# HexCer with a 23:0 acyl chain

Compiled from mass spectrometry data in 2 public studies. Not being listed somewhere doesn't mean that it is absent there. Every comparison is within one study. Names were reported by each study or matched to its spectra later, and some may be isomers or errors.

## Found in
• epididymal adipose tissue (Mus musculus)  1 study
• cerebral cortex (Mus musculus)  1 study
• liver (Mus musculus)  1 study
• skeletal muscle (Mus musculus)  1 study

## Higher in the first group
• aged (112 weeks) vs young (8 weeks), in cerebral cortex of male C57BL/6J mice: 1.8× (n=5)
• aged (112 weeks) vs young (8 weeks), in liver of male C57BL/6J mice: 1.6× (n=5)
• aged (112 weeks) vs young (8 weeks), in femoral muscle of male C57BL/6J mice: 3.6× (n=5)